# MSMEG_5221, GCN5-related N-acetyltransferase in Mycolicibacterium smegmatis

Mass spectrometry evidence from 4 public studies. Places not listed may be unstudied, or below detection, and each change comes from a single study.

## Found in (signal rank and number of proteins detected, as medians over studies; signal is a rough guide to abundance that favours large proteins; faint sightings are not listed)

- cultured cells [rank 1500 of 3600 (4 studies, 980 to 2000)]

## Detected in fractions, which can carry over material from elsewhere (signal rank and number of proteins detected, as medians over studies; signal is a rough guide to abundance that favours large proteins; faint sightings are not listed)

- cultured cells, ribosomes [rank 860 of 3100 (1 study)]

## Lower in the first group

- heat shock 45 °C for 3 h vs 37 °C, wild type — Mycolicibacterium smegmatis MC2 155 cultures grown in 7H9 medium — 5.2x (n=3)